HGS, Hepatocyte growth factor-regulated tyrosine kinase substrate, Canis lupus

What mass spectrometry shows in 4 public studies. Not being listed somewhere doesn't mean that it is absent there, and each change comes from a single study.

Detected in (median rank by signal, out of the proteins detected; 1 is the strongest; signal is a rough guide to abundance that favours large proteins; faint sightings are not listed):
• endothelial colony-forming cells  rank 1800 of 7200 (1 study)
• mammary tumor  rank 1100 of 2000 (1 study)

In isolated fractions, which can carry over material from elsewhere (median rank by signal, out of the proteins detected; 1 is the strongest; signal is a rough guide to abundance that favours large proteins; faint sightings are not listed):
• dog uterine stromal cells, extracellular vesicles  rank 590 of 2200 (1 study)

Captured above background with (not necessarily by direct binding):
• Pals1-APEX2-EGFP with H2O2 (0 min) vs no-peroxide control — streptavidin pull-downs of APEX2 proximity-labelled proteins from MDCK-II cells — 13× (n=3)